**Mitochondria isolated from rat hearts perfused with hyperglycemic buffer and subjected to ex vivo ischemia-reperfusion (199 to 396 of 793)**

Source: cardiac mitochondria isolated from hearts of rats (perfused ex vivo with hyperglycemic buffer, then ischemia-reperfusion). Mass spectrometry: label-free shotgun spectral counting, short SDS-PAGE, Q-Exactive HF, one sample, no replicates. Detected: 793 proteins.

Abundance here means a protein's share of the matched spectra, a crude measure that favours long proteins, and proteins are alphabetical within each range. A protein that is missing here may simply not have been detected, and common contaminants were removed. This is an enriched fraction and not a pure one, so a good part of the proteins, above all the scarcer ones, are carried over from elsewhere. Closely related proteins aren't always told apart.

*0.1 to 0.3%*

| gene | protein id | description | annotated in |
| --- | --- | --- | --- |
| Acot2 | O55171 | Acyl-coenzyme A thioesterase 2, mitochondrial | mitochondrion |
| Ak1 | P39069 | Adenylate kinase isoenzyme 1 | cytoplasm |
| Apool | A6IV95 | MICOS complex subunit |  |
| Atp5f1d | P35434 | ATP synthase F(1) complex subunit delta, mitochondrial | mitochondrion |
| Cd36 | Q07969 | Platelet glycoprotein 4 | cell membrane and membrane raft |
| Cisd1 | B0K020 | CDGSH iron-sulfur domain-containing protein 1 | mitochondrion |
| Dcn | Q01129 | Decorin | secreted and extracellular space |
| Hk2 | P27881 | Hexokinase-2 | mitochondrion and cytoplasm |
| Ndrg2 | Q8VBU2 | Protein NDRG2 | cytoplasm and perinuclear region |
| Ndufa4 | A6IDY9 | Cytochrome c oxidase subunit NDUFA4 |  |
| Ndufb11 | A6JZT7 | NADH dehydrogenase [ubiquinone] 1 beta subcomplex subunit 11, mitochondrial |  |
| Pc | P52873 | Pyruvate carboxylase, mitochondrial | mitochondrion |
| Pdia3 | P11598 | Protein disulfide-isomerase A3 | endoplasmic reticulum and melanosome |

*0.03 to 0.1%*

| gene | accession | name | annotated in |
| --- | --- | --- | --- |
| Abca8a | D3ZCF8 | ATP-binding cassette, subfamily A (ABC1), member 8a |  |
| Abcb7 | Q704E8 | Iron-sulfur clusters transporter ABCB7, mitochondrial | mitochondrion |
| Abcb8 | Q5RKI8 | Mitochondrial potassium channel ATP-binding subunit | mitochondrion |
| Acad10 | A0ABZ3NNP8 | Acyl-CoA dehydrogenase family, member 10 |  |
| Acadsb | P70584 | Short/branched chain specific acyl-CoA dehydrogenase, mitochondrial | mitochondrion |
| Aco1 | Q63270 | Cytoplasmic aconitate hydratase | cytoplasm and cytosol |
| Acsf3 | D3ZUX7 | Acyl-CoA synthetase family member 3 |  |
| Actb | P60711 | Actin, cytoplasmic 1 | cytoplasm and cytoskeleton |
| Actn4 | Q9QXQ0 | Alpha-actinin-4 | nucleus and cytoplasm |
| Ak2 | P29410 | Adenylate kinase 2, mitochondrial | mitochondrion |
| Ak4 | Q9WUS0 | Adenylate kinase 4, mitochondrial | mitochondrion |
| Akr1b1 | P07943 | Aldo-keto reductase family 1 member B1 | cytoplasm |
| Akr1c15 | D3ZF77 | Aldo-keto reductase family 1 member C15 | cytoplasm |
| Aldh4a1 | P0C2X9 | Delta-1-pyrroline-5-carboxylate dehydrogenase, mitochondrial | mitochondrion |
| Aldh5a1 | P51650 | Succinate-semialdehyde dehydrogenase, mitochondrial | mitochondrion |
| Aldh7a1 | Q64057 | Alpha-aminoadipic semialdehyde dehydrogenase | cytoplasm and cytosol |
| Aldh9a1 | Q9JLJ3 | 4-trimethylaminobutyraldehyde dehydrogenase | cytoplasm and cytosol |
| Anxa1 | P07150 | Annexin A1 | nucleus and cytoplasm |
| Anxa11 | F7FLB7 | Annexin |  |
| Anxa3 | P14669 | Annexin A3 |  |
| Apoo | M0R7V3 | MICOS complex subunit |  |
| Atad1 | Q505J9 | Outer mitochondrial transmembrane helix translocase | mitochondrion and peroxisome |
| Atad3a | Q3KRE0 | ATPase family AAA domain-containing protein 3A | mitochondrion |
| Atic | O35567 | Bifunctional purine biosynthesis protein ATIC | cytoplasm and cytosol |
| Atp1a2 | P06686 | Sodium/potassium-transporting ATPase subunit alpha-2 | membrane and cell membrane |
| Atp1b1 | P07340 | Sodium/potassium-transporting ATPase subunit beta-1 | cell membrane and apical cell membrane |
| Atp5f1e | P29418 | ATP synthase F(1) complex subunit epsilon, mitochondrial | mitochondrion |
| Atp5me | P29419 | ATP synthase F(0) complex subunit e, mitochondrial | mitochondrion |
| Atp5mk | Q9JJW3 | ATP synthase F(0) complex subunit k, mitochondrial | mitochondrion |
| Atp5mpl | D3Z9R8 | ATP synthase subunit ATP5MPL, mitochondrial | mitochondrion |
| Auh | F1LU71 | Methylglutaconyl-CoA hydratase, mitochondrial | mitochondrion |
| Bckdhb | P35738 | 2-oxoisovalerate dehydrogenase subunit beta, mitochondrial | mitochondrion |
| Bsg | P26453 | Basigin | cell membrane and photoreceptor inner segment |
| Calr | P18418 | Calreticulin | endoplasmic reticulum and cytoplasm |
| Cat | P04762 | Catalase | peroxisome |
| Cav3 | P51638 | Caveolin-3 | Golgi and cell membrane |
| Cavin4 | B1PRL5 | Caveolae-associated protein 4 | cytoplasm and myofibril |
| Ccdc51 | Q5PPN7 | Mitochondrial potassium channel | mitochondrion |
| Clic4 | Q9Z0W7 | Chloride intracellular channel protein 4 | cytoplasm and cytoskeleton |
| Col6a3 | A0A8I6AHL9 | Collagen alpha-3(VI) chain |  |
| Coq6 | Q68FU7 | Ubiquinone biosynthesis monooxygenase COQ6, mitochondrial | mitochondrion and Golgi |
| Cox20 | A0ABK0KZQ7 | Cytochrome c oxidase assembly protein COX20, mitochondrial |  |
| Cox7a2 | P35171 | Cytochrome c oxidase subunit 7A2, mitochondrial | mitochondrion |
| Cox7a2l | A0A8I6GHX2 | Cytochrome c oxidase subunit 7A2-like, mitochondrial |  |
| Csrp3 | P50463 | Cysteine and glycine-rich protein 3 | nucleus and cytoplasm |
| Cyb5r3 | P20070 | NADH-cytochrome b5 reductase 3 | endoplasmic reticulum and mitochondrion |
| Decr1 | Q64591 | 2,4-dienoyl-CoA reductase [(3E)-enoyl-CoA-producing], mitochondrial | mitochondrion |
| Dnaja3 | A6K4R9 | DnaJ homolog subfamily A member 3, mitochondrial |  |
| Dnajc11 | A6IUF7 | DnaJ homolog subfamily C member 11 |  |
| Dnm1l | O35303 | Dynamin-1-like protein | cytoplasm and cytosol |
| Dpysl2 | P47942 | Dihydropyrimidinase-related protein 2 | cytoplasm and cytosol |
| Dysf | A0A0G2K7B6 | Dysferlin |  |
| Eci1 | P23965 | Enoyl-CoA delta isomerase 1, mitochondrial | mitochondrion |
| Eef1g | Q68FR6 | Elongation factor 1-gamma |  |
| Ehd4 | Q8R3Z7 | EH-domain containing 4 |  |
| Eif4a2 | Q5RKI1 | Eukaryotic initiation factor 4A-II |  |
| Eprs1 | A0A8I6GJ92 | Bifunctional glutamate/proline--tRNA ligase |  |
| Fabp4 | P70623 | Fatty acid-binding protein, adipocyte | cytoplasm and nucleus |
| Fam210a | Q5XIJ4 | Protein FAM210A | membrane and mitochondrion |
| Fhl2 | O35115 | Four and a half LIM domains protein 2 | cytoplasm and nucleus |
| Flna | A0A8I5ZV49 | Filamin A |  |
| Flnc | D3ZHA0 | Filamin-C | cytoplasm and membrane |
| Fth1 | P19132 | Ferritin heavy chain | cytoplasm and lysosome |
| Gdi2 | P50399 | Rab GDP dissociation inhibitor beta | cytoplasm and membrane |
| Gpc1 | P35053 | Glypican-1 | cell membrane and endosome |
| Gpd1 | O35077 | Glycerol-3-phosphate dehydrogenase [NAD(+)], cytoplasmic | cytoplasm |
| Gpx1 | P04041 | Glutathione peroxidase 1 | cytoplasm and mitochondrion |
| Grpel1 | P97576 | GrpE protein homolog 1, mitochondrial | mitochondrion |
| Gstm2 | P08010 | Glutathione S-transferase Mu 2 | cytoplasm |
| Gstm7 | P08009 | Glutathione S-transferase Mu 7 | cytoplasm |
| H1-4 | P15865 | Histone H1.4 | nucleus and chromosome |
| H4c2 | P62804 | Histone H4 | nucleus and chromosome |
| Hhatl | D4A9P9 | Hedgehog acyltransferase-like |  |
| Hibadh | P29266 | 3-hydroxyisobutyrate dehydrogenase, mitochondrial | mitochondrion |
| Hprt1 | P27605 | Hypoxanthine-guanine phosphoribosyltransferase | cytoplasm |
| Hrc | Q80W59 | Histidine-rich calcium binding protein |  |
| Hsd17b10 | O70351 | 3-hydroxyacyl-CoA dehydrogenase type-2 | mitochondrion |
| Hsd17b4 | P97852 | Peroxisomal multifunctional enzyme type 2 | peroxisome |
| Hsdl2 | Q4V8F9 | Hydroxysteroid dehydrogenase-like protein 2 | peroxisome and mitochondrion |
| Hsp90aa1 | P82995 | Heat shock protein HSP 90-alpha | nucleus and cytoplasm |
| Hsp90b1 | Q66HD0 | Endoplasmin | endoplasmic reticulum and sarcoplasmic reticulum lumen |
| Hspa4 | O88600 | Heat shock 70 kDa protein 4 | cytoplasm |
| Hspb1 | P42930 | Heat shock protein beta-1 | cytoplasm and nucleus |
| Hspb6 | P97541 | Heat shock protein beta-6 | cytoplasm and nucleus |
| Hspe1 | P26772 | 10 kDa heat shock protein, mitochondrial | mitochondrion |
| Idh1 | P41562 | Isocitrate dehydrogenase [NADP] cytoplasmic | cytoplasm and cytosol |
| Idh3B | Q68FX0 | Isocitrate dehydrogenase [NAD] subunit beta, mitochondrial | mitochondrion |
| Idh3g | P41565 | Isocitrate dehydrogenase [NAD] subunit gamma 1, mitochondrial | mitochondrion |
| Itga7 | Q63258 | Integrin alpha-7 | membrane |
| Itgb1 | P49134 | Integrin beta-1 | cell membrane and cell projection |
| Jph2 | Q2PS20 | Junctophilin-2 | cell membrane and sarcoplasmic reticulum membrane |
| Jup | Q6P0K8 | Junction plakoglobin | cell junction and adherens junction |
| Kgd4 | A0A8I6GIV1 | Alpha-ketoglutarate dehydrogenase subunit 4 |  |
| Kif5b | Q2PQA9 | Kinesin-1 heavy chain | cytoplasm and cytoskeleton |
| L2hgdh | D3ZVS2 | L-2-hydroxyglutarate dehydrogenase, mitochondrial |  |
| Lama2 | A0A8I5ZPP7 | Laminin subunit alpha 2 |  |
| Lamb1 | A0A8I5ZQ25 | Laminin subunit beta-1 |  |
| Lamb2 | P15800 | Laminin subunit beta-2 | secreted and extracellular space |
| Lamc1 | F1MAA7 | Laminin subunit gamma-1 |  |
| Lap3 | Q68FS4 | Cytosol aminopeptidase | cytoplasm |
| Ldb3 | A0A096MJ01 | LIM domain binding 3 |  |
| Macrod1 | Q8K4G6 | ADP-ribose glycohydrolase MACROD1 | nucleus |
| Map4 | Q5M7W5 | Microtubule-associated protein 4 | cytoplasm and cytoskeleton |
| Me3 | A0A0G2K4C6 | Malic enzyme |  |
| Mfn1 | Q8R4Z9 | Mitofusin-1 | mitochondrion |
| Mgst3 | D4ADS4 | Microsomal glutathione S-transferase 3 |  |
| Mpc2 | P38718 | Mitochondrial pyruvate carrier 2 | mitochondrion |
| Mpst | P97532 | 3-mercaptopyruvate sulfurtransferase | cytoplasm and mitochondrion |
| Mt-nd4 | P05508 | NADH-ubiquinone oxidoreductase chain 4 | mitochondrion |
| Mtch2 | A0A8I6AK45 | Mitochondrial carrier 2 |  |
| Myh6 | P02563 | Myosin-6 | cytoplasm and myofibril |
| Myo1c | Q63355 | Unconventional myosin-Ic | cytoplasm and nucleus |
| Myoz2 | A6HVI2 | Myozenin 2 (Predicted), isoform CRA_a |  |
| Naca | M0R9L0 | Nascent polypeptide associated complex subunit alpha |  |
| Ndufa2 | D3ZS58 | NADH dehydrogenase [ubiquinone] 1 alpha subcomplex subunit 2 |  |
| Ndufa5 | Q63362 | NADH dehydrogenase [ubiquinone] 1 alpha subcomplex subunit 5 | mitochondrion |
| Ndufa8 | F7EXQ7 | NADH dehydrogenase [ubiquinone] 1 alpha subcomplex subunit 8 |  |
| Ndufb3 | A0A8I5Y9A4 | NADH dehydrogenase [ubiquinone] 1 beta subcomplex subunit 3 |  |
| Ndufb4 | A0A8I5ZPY8 | NADH dehydrogenase [ubiquinone] 1 beta subcomplex subunit 4 |  |
| Ndufb5 | D4A565 | NADH dehydrogenase [ubiquinone] 1 beta subcomplex subunit 5, mitochondrial |  |
| Ndufb7 | D3ZLT1 | NADH dehydrogenase [ubiquinone] 1 beta subcomplex subunit 7 |  |
| Ndufs4 | Q5XIF3 | NADH dehydrogenase [ubiquinone] iron-sulfur protein 4, mitochondrial | mitochondrion |
| Ndufs6 | P52504 | NADH dehydrogenase [ubiquinone] iron-sulfur protein 6, mitochondrial | mitochondrion |
| Ndufv3 | Q6PCU8 | NADH dehydrogenase [ubiquinone] flavoprotein 3, mitochondrial | mitochondrion |
| Nebl | D4A164 | Nebulette |  |
| Nlrx1 | Q5FVQ8 | NLR family member X1 | mitochondrion |
| Nme2 | P19804 | Nucleoside diphosphate kinase B | cytoplasm and cell projection |
| Npepps | F1M9V7 | Aminopeptidase |  |
| Nsfl1c | O35987 | NSFL1 cofactor p47 | nucleus and Golgi |
| Ociad1 | Q5XIG4 | OCIA domain-containing protein 1 | endosome |
| P4hb | P04785 | Protein disulfide-isomerase | endoplasmic reticulum and melanosome |
| Park7 | O88767 | Parkinson disease protein 7 homolog | cell membrane and cytoplasm |
| Pcmt1 | P22062 | Protein-L-isoaspartate(D-aspartate) O-methyltransferase | cytoplasm and cytosol |
| Pdk1 | Q63065 | [Pyruvate dehydrogenase (acetyl-transferring)] kinase isozyme 1, mitochondrial | mitochondrion |
| Pdk2 | Q64536 | [Pyruvate dehydrogenase (acetyl-transferring)] kinase isozyme 2, mitochondrial | mitochondrion |
| Pdlim5 | Q62920 | PDZ and LIM domain protein 5 | postsynaptic density and presynapse |
| Pebp1 | P31044 | Phosphatidylethanolamine-binding protein 1 | cytoplasm and membrane |
| Perm1 | A6IUW7 | Similar to RIKEN cDNA 2310042D19 |  |
| Pgam1 | P25113 | Phosphoglycerate mutase 1 |  |
| Plin4 | M0R7S5 | Perilipin 4 |  |
| Pnpt1 | G3V6G7 | Polyribonucleotide nucleotidyltransferase 1, mitochondrial |  |
| Ppia | P10111 | Peptidyl-prolyl cis-trans isomerase A | cytoplasm and secreted |
| Ppp2r1a | A0ABK0LN53 | Protein phosphatase 2 scaffold subunit A alpha |  |
| Prdx1 | Q63716 | Peroxiredoxin-1 | cytoplasm |
| Prdx3 | Q9Z0V6 | Thioredoxin-dependent peroxide reductase, mitochondrial | mitochondrion and cytoplasm |
| Prdx5 | Q9R063 | Peroxiredoxin-5, mitochondrial | mitochondrion and cytoplasm |
| Prdx6 | O35244 | Peroxiredoxin-6 | cytoplasm and lysosome |
| Prkar1a | P09456 | cAMP-dependent protein kinase type I-alpha regulatory subunit | cell membrane |
| Pyroxd2 | Q68FT3 | Pyridine nucleotide-disulfide oxidoreductase domain-containing protein 2 | mitochondrion |
| Q00715 | Q00715 | Histone H2B type 1 | nucleus and chromosome |
| Rab1b | P10536 | Ras-related protein Rab-1B | cytoplasm and membrane |
| Reep5 | B2RZ37 | Receptor expression-enhancing protein 5 | endoplasmic reticulum and sarcoplasmic reticulum membrane |
| Rhoa | P61589 | Transforming protein RhoA | cell membrane and cytoplasm |
| Rpl13 | P41123 | Large ribosomal subunit protein eL13 | cytoplasm |
| Rps3a | P49242 | Small ribosomal subunit protein eS1 | cytoplasm and nucleus |
| Rpsa | P38983 | Small ribosomal subunit protein uS2 | cell membrane and cytoplasm |
| Sccpdh | Q6AY30 | Saccharopine dehydrogenase-like oxidoreductase |  |
| Sdhc | F7FI92 | Succinate dehydrogenase cytochrome b560 subunit, mitochondrial |  |
| Selenbp1 | Q8VIF7 | Methanethiol oxidase | nucleus and cytoplasm |
| Serpinh1 | P29457 | Serpin H1 | endoplasmic reticulum |
| Sgca | A0ABK0LH10 | Sarcoglycan, alpha |  |
| Sgcd | A0ABK0LRK7 | Sarcoglycan, delta |  |
| Slc16a1 | P53987 | Monocarboxylate transporter 1 | cell membrane and basolateral cell membrane |
| Slc27a1 | P97849 | Long-chain fatty acid transport protein 1 | cell membrane and endomembrane system |
| Slmap | P0C219 | Sarcolemmal membrane-associated protein | cell membrane and sarcolemma |
| Sntb1 | A6HRH8 | Beta-1-syntrophin |  |
| Sod1 | P07632 | Superoxide dismutase [Cu-Zn] | cytoplasm and nucleus |
| Sod2 | P07895 | Superoxide dismutase [Mn], mitochondrial | mitochondrion |
| Tgm2 | Q9WVJ6 | Protein-glutamine gamma-glutamyltransferase 2 | cytoplasm and cytosol |
| Timm21 | Q5U2X7 | Mitochondrial import inner membrane translocase subunit Tim21 | mitochondrion |
| Timm44 | O35094 | Mitochondrial import inner membrane translocase subunit TIM44 | mitochondrion |
| Timm50 | D3ZJX5 | Mitochondrial import inner membrane translocase subunit TIM50 |  |
| Tln2 | D3ZA84 | Talin 2 |  |
| Tmem143 | D3ZSD8 | Transmembrane protein 143 |  |
| Tmem65 | A1L1L9 | RGD1563224 protein |  |
| Tnnc1 | Q4PP99 | Troponin C, slow skeletal and cardiac muscles |  |
| Trap1 | Q5XHZ0 | Heat shock protein 75 kDa, mitochondrial | mitochondrion |
| Tubb5 | P69897 | Tubulin beta-5 chain | cytoplasm and cytoskeleton |
| Uba52 | P62986 | Ubiquitin-ribosomal protein eL40 fusion protein | cytoplasm and nucleus |
| Ugp2 | A0A8I6G7V9 | UTP--glucose-1-phosphate uridylyltransferase |  |
| Uqcr10 | A0A9K3Y7E2 | Complex III subunit 9 |  |
| Uqcrq | Q7TQ16 | Cytochrome b-c1 complex subunit 8 | mitochondrion |
| Vnn1 | F7FPD6 | Pantetheinase |  |
| Wdr1 | Q5RKI0 | WD repeat-containing protein 1 | cytoplasm and cytoskeleton |
| Ywhag | P61983 | 14-3-3 protein gamma | cytoplasm and cytosol |